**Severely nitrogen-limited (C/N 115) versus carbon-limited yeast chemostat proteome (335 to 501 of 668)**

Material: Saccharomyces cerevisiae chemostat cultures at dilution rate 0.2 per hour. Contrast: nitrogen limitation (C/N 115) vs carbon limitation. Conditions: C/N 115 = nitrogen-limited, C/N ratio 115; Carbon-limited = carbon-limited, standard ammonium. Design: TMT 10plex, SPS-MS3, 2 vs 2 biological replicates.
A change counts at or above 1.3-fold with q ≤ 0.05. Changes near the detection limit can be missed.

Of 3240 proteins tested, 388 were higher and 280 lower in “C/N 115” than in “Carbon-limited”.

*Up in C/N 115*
EHT1 (Medium-chain fatty acid ethyl ester synthase/esterase 2) [P38295]: 2.8-fold, 2/2 agree; WHI2 (Growth regulation protein) [P12611]: 2.8-fold, 2/2 agree; IFA38 (Very-long-chain 3-oxoacyl-CoA reductase) [P38286]: 2.8-fold, 2/2 agree; MLC1 (Myosin light chain 1) [P53141]: 2.8-fold, 2/2 agree; UBC7 (Ubiquitin-conjugating enzyme E2 7) [Q02159]: 2.8-fold, 2/2 agree; LRS4 (Monopolin complex subunit LRS4) [Q04087]: 2.8-fold, 2/2 agree; CCS1 (Superoxide dismutase 1 copper chaperone) [P40202]: 2.8-fold, 2/2 agree; PRE6 (Proteasome subunit alpha type-4) [P40303]: 2.8-fold, 2/2 agree; CBP4 (Assembly factor CBP4) [P37267]: 2.8-fold, 2/2 agree; YGL082W (Uncharacterized protein YGL082W) [P53155]: 2.7-fold, 2/2 agree; GTS1 (Protein GTS1) [P40956]: 2.7-fold, 2/2 agree; DCS1 (m7GpppX diphosphatase) [Q06151]: 2.7-fold, 2/2 agree; MRP8 (Uncharacterized protein MRP8) [P35719]: 2.7-fold, 2/2 agree; SYG1 (Protein SYG1) [P40528]: 2.7-fold, 2/2 agree; VPH1 (V-type proton ATPase subunit a, vacuolar isoform) [P32563]: 2.7-fold, 2/2 agree; ALO1 (D-arabinono-1,4-lactone oxidase) [P54783]: 2.7-fold, 2/2 agree; TEA1 (TY1 enhancer activator) [P47988]: 2.7-fold, 2/2 agree; SKP2 (F-box protein SKP2) [P42843]: 2.7-fold, 2/2 agree; BNA3 (Probable kynurenine--oxoglutarate transaminase BNA3) [P47039]: 2.7-fold, 2/2 agree; ERG8 (Phosphomevalonate kinase) [P24521]: 2.7-fold, 2/2 agree; SMI1 (Cell wall assembly regulator SMI1) [P32566]: 2.7-fold, 2/2 agree; RHO3 (GTP-binding protein RHO3) [Q00245]: 2.6-fold, 2/2 agree; MNN1 (Alpha-1,3-mannosyltransferase MNN1) [P39106]: 2.6-fold, 2/2 agree; TAF9 (SAGA complex/transcription factor TFIID complex subunit TAF9) [Q05027]: 2.6-fold, 2/2 agree; AAH1 (Adenine deaminase) [P53909]: 2.6-fold, 2/2 agree.
GLC7 (Serine/threonine-protein phosphatase PP1-2) [P32598]: 2.6-fold, 2/2 agree; VMA2 (V-type proton ATPase subunit B) [P16140]: 2.6-fold, 2/2 agree; KES1 (Oxysterol-binding protein homolog 4) [P35844]: 2.6-fold, 2/2 agree; UTR4 (Enolase-phosphatase E1) [P32626]: 2.6-fold, 2/2 agree; RHO1 (GTP-binding protein RHO1) [P06780]: 2.6-fold, 2/2 agree; KTI12 (Protein KTI12) [P34253]: 2.6-fold, 2/2 agree; CRH1 (Congo red hypersensitive protein 1) [P53301]: 2.5-fold, 2/2 agree; GVP36 (Protein GVP36) [P40531]: 2.5-fold, 2/2 agree; VSB1 (Vacuolar basic amino acid transporter VSB1) [P53273]: 2.5-fold, 2/2 agree; LRG1 (Rho-GTPase-activating protein LRG1) [P35688]: 2.5-fold, 2/2 agree; ADE4 (Amidophosphoribosyltransferase) [P04046]: 2.5-fold, 2/2 agree; MTD1 (Methylenetetrahydrofolate dehydrogenase [NAD(+)]) [Q02046]: 2.5-fold, 2/2 agree; SBH1 (Protein transport protein SBH1) [P52870]: 2.5-fold, 2/2 agree; YPR1 (Aldehyde reductase YPR1) [Q12458]: 2.5-fold, 2/2 agree; TOS7 (Uncharacterized membrane protein TOS7) [Q08157]: 2.5-fold, 2/2 agree; APE2 (Aminopeptidase 2, mitochondrial) [P32454]: 2.5-fold, 2/2 agree; HTZ1 (Histone H2A.Z) [Q12692]: 2.5-fold, 2/2 agree; RNR4 (Ribonucleoside-diphosphate reductase small chain 2) [P49723]: 2.5-fold, 2/2 agree; GCV1 (Aminomethyltransferase, mitochondrial) [P48015]: 2.5-fold, 2/2 agree; PIL1 (Sphingolipid long chain base-responsive protein PIL1) [P53252]: 2.5-fold, 2/2 agree; NBP1 (NAP1-binding protein) [P52919]: 2.5-fold, 2/2 agree; YCT1 (High affinity cysteine transporter) [Q12235]: 2.5-fold, 2/2 agree; URA4 (Dihydroorotase) [P20051]: 2.5-fold, 2/2 agree; ADK1 (Adenylate kinase) [P07170]: 2.5-fold, 2/2 agree; PBP2 (PAB1-binding protein 2) [P38151]: 2.5-fold, 2/2 agree.
PNP1 (Purine nucleoside phosphorylase) [Q05788]: 2.4-fold, 2/2 agree; YDR381C-A (Uncharacterized mitochondrial outer membrane protein YDR381C-A) [Q3E6R5]: 2.4-fold, 2/2 agree; APC5 (Anaphase-promoting complex subunit 5) [Q08683]: 2.4-fold, 2/2 agree; SOD2 (Superoxide dismutase [Mn], mitochondrial) [P00447]: 2.4-fold, 2/2 agree; SBH2 (Protein transport protein SBH2) [P52871]: 2.4-fold, 2/2 agree; VHR1 (Transcription factor VHR1) [P40522]: 2.4-fold, 2/2 agree; GPM1 (Phosphoglycerate mutase 1) [P00950]: 2.4-fold, 2/2 agree; QNS1 (Glutamine-dependent NAD(+) synthetase) [P38795]: 2.4-fold, 2/2 agree; HHT1 (Histone H3) [P61830]: 2.4-fold, 2/2 agree; MCM5 (Minichromosome maintenance protein 5) [P29496]: 2.4-fold, 2/2 agree; CDC73 (Cell division control protein 73) [Q06697]: 2.4-fold, 2/2 agree; ATG32 (Autophagy-related protein 32) [P40458]: 2.4-fold, 2/2 agree; PGC1 (Phosphatidylglycerol phospholipase C) [Q08959]: 2.4-fold, 2/2 agree; FMO1 (Thiol-specific monooxygenase) [P38866]: 2.4-fold, 2/2 agree; SUP45 (Eukaryotic peptide chain release factor subunit 1) [P12385]: 2.4-fold, 2/2 agree; GLR1 (Glutathione reductase) [P41921]: 2.4-fold, 2/2 agree; YAK1 (Dual specificity protein kinase YAK1) [P14680]: 2.4-fold, 2/2 agree; HSV2 (SVP1-like protein 2) [P50079]: 2.4-fold, 2/2 agree; YBR053C (Uncharacterized protein YBR053C) [P38235]: 2.4-fold, 2/2 agree; TRM112 (Multifunctional methyltransferase subunit TRM112) [P53738]: 2.4-fold, 2/2 agree; ELF1 (Transcription elongation factor 1) [P36053]: 2.4-fold, 2/2 agree; STV1 (V-type proton ATPase subunit a, Golgi isoform) [P37296]: 2.4-fold, 2/2 agree; RIM1 (Single-stranded DNA-binding protein RIM1, mitochondrial) [P32445]: 2.4-fold, 2/2 agree; ARC19 (Actin-related protein 2/3 complex subunit 4) [P33204]: 2.4-fold, 2/2 agree; HIS7 (Imidazole glycerol phosphate synthase hisHF) [P33734]: 2.4-fold, 2/2 agree.
SRP102 (Signal recognition particle receptor subunit beta) [P36057]: 2.4-fold, 2/2 agree; ARO8 (Aromatic/aminoadipate aminotransferase 1) [P53090]: 2.4-fold, 2/2 agree; HOG1 (Mitogen-activated protein kinase HOG1) [P32485]: 2.4-fold, 2/2 agree; APE3 (Aminopeptidase Y) [P37302]: 2.4-fold, 2/2 agree; ADE17 (Bifunctional purine biosynthesis protein ADE17) [P38009]: 2.4-fold, 2/2 agree; SCH9 (Serine/threonine-protein kinase SCH9) [P11792]: 2.4-fold, 2/2 agree; OTU2 (OTU domain-containing protein 2) [P38747]: 2.4-fold, 2/2 agree; YMR102C (WD repeat-containing protein YMR102C) [Q03177]: 2.4-fold, 2/2 agree; LSB5 (LAS seventeen-binding protein 5) [P25369]: 2.4-fold, 2/2 agree.

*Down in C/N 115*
MDH3 (Malate dehydrogenase, peroxisomal) [P32419]: 2.1-fold, 2/2 agree; CPT1 (Cholinephosphotransferase 1) [P17898]: 2.1-fold, 2/2 agree; YCH1 (CDC25-like phosphatase YCH1) [P42937]: 2.1-fold, 2/2 agree; DPH5 (Diphthine methyl ester synthase) [P32469]: 2.1-fold, 2/2 agree; LAG2 (Cullin-associated NEDD8-dissociated protein 1 homolog) [Q92325]: 2.1-fold, 2/2 agree; SEN34 (tRNA-splicing endonuclease subunit SEN34) [P39707]: 2.1-fold, 2/2 agree; PHO86 (Inorganic phosphate transporter PHO86) [P46956]: 2.1-fold, 2/2 agree; GSY1 (Glycogen [starch] synthase isoform 1) [P23337]: 2.1-fold, 2/2 agree; UBP12 (Ubiquitin carboxyl-terminal hydrolase 12) [P39538]: 2.1-fold, 2/2 agree; RLP24 (Ribosome biogenesis protein RLP24) [Q07915]: 2.1-fold, 2/2 agree; QCR10 (Cytochrome b-c1 complex subunit 10, mitochondrial) [P37299]: 2.1-fold, 2/2 agree; FMP30 (N-acyl-phosphatidylethanolamine-hydrolyzing phospholipase D, mitochondrial) [Q02883]: 2.1-fold, 2/2 agree; AI1 (Putative COX1/OXI3 intron 1 protein) [P03875]: 2.1-fold, 2/2 agree; ATP12 (Protein ATP12, mitochondrial) [P22135]: 2.1-fold, 2/2 agree; COX20 (Cytochrome c oxidase assembly protein COX20, mitochondrial) [Q04935]: 2.1-fold, 2/2 agree; CRG1 (Probable S-adenosylmethionine-dependent methyltransferase CRG1) [P38892]: 2.1-fold, 2/2 agree; RKR1 (E3 ubiquitin-protein ligase listerin) [Q04781]: 2.1-fold, 2/2 agree; RTN2 (Reticulon-like protein 2) [Q12443]: 2.1-fold, 2/2 agree; DSS1 (Exoribonuclease II, mitochondrial) [P39112]: 2.1-fold, 2/2 agree; PEX2 (Peroxisomal biogenesis factor 2) [P32800]: 2.1-fold, 2/2 agree; OM45 (Mitochondrial outer membrane protein OM45) [P16547]: 2.1-fold, 2/2 agree; TVP15 (Golgi apparatus membrane protein TVP15) [Q03860]: 2.1-fold, 2/2 agree; AEP2 (ATPase expression protein 2, mitochondrial) [P22136]: 2-fold, 2/2 agree; ERG4 (Delta(24(24(1)))-sterol reductase ERG4) [P25340]: 2-fold, 2/2 agree; CBP3 (Protein CBP3, mitochondrial) [P21560]: 2-fold, 2/2 agree; HAS1 (ATP-dependent RNA helicase HAS1) [Q03532]: 2-fold, 2/2 agree; DNF2 (Phospholipid-transporting ATPase DNF2) [Q12675]: 2-fold, 2/2 agree.
BNI1 (Protein BNI1) [P41832]: 2-fold, 2/2 agree; CBT1 (Cytochrome b termination protein 1) [P36038]: 2-fold, 2/2 agree; SEC13 (Protein transport protein SEC13) [Q04491]: 2-fold, 2/2 agree; ENP2 (Ribosome biogenesis protein ENP2) [P48234]: 2-fold, 2/2 agree; MRX1 (MIOREX complex component 1) [P40050]: 2-fold, 2/2 agree; DIA4 (Serine--tRNA ligase, mitochondrial) [P38705]: 2-fold, 2/2 agree; CLU1 (Clustered mitochondria protein 1) [Q03690]: 2-fold, 2/2 agree; TIM54 (Mitochondrial import inner membrane translocase subunit TIM54) [P47045]: 2-fold, 2/2 agree; RRF1 (Ribosome-recycling factor, mitochondrial) [P38771]: 2-fold, 2/2 agree; SUV3 (ATP-dependent RNA helicase SUV3, mitochondrial) [P32580]: 2-fold, 2/2 agree; MRP1 (Small ribosomal subunit protein mS43) [P10662]: 2-fold, 2/2 agree; ANT1 (Peroxisomal adenine nucleotide transporter 1) [Q06497]: 1.9-fold, 2/2 agree; FLC1 (Flavin carrier protein 1) [Q08967]: 1.9-fold, 2/2 agree; GPT2 (Glycerol-3-phosphate O-acyltransferase 2) [P36148]: 1.9-fold, 2/2 agree; MIX23 (Mitochondrial intermembrane space cysteine motif-containing protein MIX23) [P38162]: 1.9-fold, 2/2 agree; PAP1 (Poly(A) polymerase) [P29468]: 1.9-fold, 2/2 agree; DPH2 (2-(3-amino-3-carboxypropyl)histidine synthase subunit 2) [P32461]: 1.9-fold, 2/2 agree; HIS3 (Imidazoleglycerol-phosphate dehydratase) [P06633]: 1.9-fold, 2/2 agree; ERG6 (Sterol 24-C-methyltransferase ERG6) [P25087]: 1.9-fold, 2/2 agree; ATP4 (ATP synthase subunit 4, mitochondrial) [P05626]: 1.9-fold, 2/2 agree; ERV25 (Endoplasmic reticulum vesicle protein 25) [P54837]: 1.9-fold, 2/2 agree; ARG2 (Amino-acid acetyltransferase, mitochondrial) [P40360]: 1.9-fold, 2/2 agree; ILV5 (Ketol-acid reductoisomerase, mitochondrial) [P06168]: 1.9-fold, 2/2 agree; RRP1 (Ribosomal RNA-processing protein 1) [P35178]: 1.9-fold, 2/2 agree; MSS2 (Protein MSS2, mitochondrial) [P40990]: 1.9-fold, 2/2 agree; POM33 (Pore membrane protein of 33 kDa) [Q12164]: 1.9-fold, 2/2 agree; UTP8 (U3 small nucleolar RNA-associated protein 8) [P53276]: 1.9-fold, 2/2 agree.
MET8 (Siroheme biosynthesis protein MET8) [P15807]: 1.9-fold, 2/2 agree; YPR022C (Zinc finger protein YPR022C) [Q12139]: 1.9-fold, 2/2 agree; PAN6 (Pantoate--beta-alanine ligase) [P40459]: 1.9-fold, 2/2 agree; MRPL3 (Large ribosomal subunit protein mL44) [P36516]: 1.9-fold, 2/2 agree; SPB1 (27S pre-rRNA (guanosine(2922)-2'-O)-methyltransferase) [P25582]: 1.9-fold, 2/2 agree; YGR250C (Uncharacterized RNA-binding protein YGR250C) [P53316]: 1.9-fold, 2/2 agree; LYS20 (Homocitrate synthase, cytosolic isozyme) [P48570]: 1.9-fold, 2/2 agree; TKL1 (Transketolase 1) [P23254]: 1.9-fold, 2/2 agree; MAS1 (Mitochondrial-processing peptidase subunit beta) [P10507]: 1.9-fold, 2/2 agree; ERG2 (C-8 sterol isomerase ERG2) [P32352]: 1.9-fold, 2/2 agree; MSS116 (ATP-dependent RNA helicase MSS116, mitochondrial) [P15424]: 1.9-fold, 2/2 agree; OCT1 (Mitochondrial intermediate peptidase) [P35999]: 1.8-fold, 2/2 agree; APN1 (Apurinic-apyrimidinic endonuclease 1) [P22936]: 1.8-fold, 2/2 agree; VPH2 (Vacuolar ATPase assembly integral membrane protein VPH2) [P32341]: 1.8-fold, 2/2 agree; QCR9 (Cytochrome b-c1 complex subunit 9, mitochondrial) [P22289]: 1.8-fold, 2/2 agree; GPD2 (Glycerol-3-phosphate dehydrogenase [NAD(+)] 2, mitochondrial) [P41911]: 1.8-fold, 2/2 agree; REH1 (Cytoplasmic 60S subunit biogenesis factor REH1) [Q06709]: 1.8-fold, 2/2 agree; RSM23 (Small ribosomal subunit protein mS29) [Q01163]: 1.8-fold, 2/2 agree; BRN1 (Condensin complex subunit 2) [P38170]: 1.8-fold, 2/2 agree; MRPL7 (Large ribosomal subunit protein uL5m) [P36519]: 1.8-fold, 2/2 agree; RPC82 (DNA-directed RNA polymerase III subunit RPC3) [P32349]: 1.8-fold, 2/2 agree; MSM1 (Methionine--tRNA ligase, mitochondrial) [P22438]: 1.8-fold, 2/2 agree; YJL213W (Uncharacterized protein YJL213W) [P40896]: 1.8-fold, 2/2 agree; PMU1 (Probable phosphoglycerate mutase PMU1) [P36069]: 1.8-fold, 2/2 agree; PHO87 (Inorganic phosphate transporter PHO87) [P25360]: 1.8-fold, 2/2 agree; MRPS28 (Small ribosomal subunit protein uS15m) [P21771]: 1.8-fold, 2/2 agree; GLE1 (mRNA export factor GLE1) [Q12315]: 1.8-fold, 2/2 agree.
MST1 (Threonine--tRNA ligase, mitochondrial) [P07236]: 1.8-fold, 2/2 agree; MSP1 (Outer mitochondrial transmembrane helix translocase) [P28737]: 1.8-fold, 2/2 agree.